orf19.7522 (Aminotran_1_2 domain-containing protein), Candida albicans

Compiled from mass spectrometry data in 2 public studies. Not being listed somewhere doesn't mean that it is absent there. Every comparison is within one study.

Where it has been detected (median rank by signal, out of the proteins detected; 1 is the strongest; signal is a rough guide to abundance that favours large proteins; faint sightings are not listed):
cultured cells	rank 870 of 3300 (1 study)
bone marrow-derived macrophages (Mus musculus with Candida albicans)	rank 4300 of 9300 (1 study)

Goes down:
YNB-NAG vs YNB minimal medium — Candida albicans SC5314 cells — 1.6x (n=4)
Spider medium vs YNB minimal medium — Candida albicans SC5314 cells — 1.7x (n=4)